## thrC Threonine synthase, Bacillus subtilis

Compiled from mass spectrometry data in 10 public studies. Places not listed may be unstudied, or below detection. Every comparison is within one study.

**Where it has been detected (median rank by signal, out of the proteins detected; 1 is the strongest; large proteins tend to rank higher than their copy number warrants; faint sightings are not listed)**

pellicle biofilm; #88 of 2500 (1 study)
cultured cells; #550 of 1700 (7 studies, 58 to 960)

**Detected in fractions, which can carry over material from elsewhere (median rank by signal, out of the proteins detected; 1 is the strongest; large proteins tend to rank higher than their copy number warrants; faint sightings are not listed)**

cultured cells, cytosol; #180 of 930 (2 studies, 130 to 230)
cultured cells, soluble fraction; #500 of 1700 (1 study)

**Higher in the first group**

3% ethanol (60 min) vs untreated [Bacillus subtilis PY79 wild-type cells]: 1.5× (n=3)
transition phase vs late exponential phase, ymcA deletion [Bacillus subtilis 168 cells grown in LB]: 1.9× (n=4)

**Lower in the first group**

ymcA deletion vs wild type, late exponential phase [Bacillus subtilis 168 cells grown in LB]: 3.5× (n=4)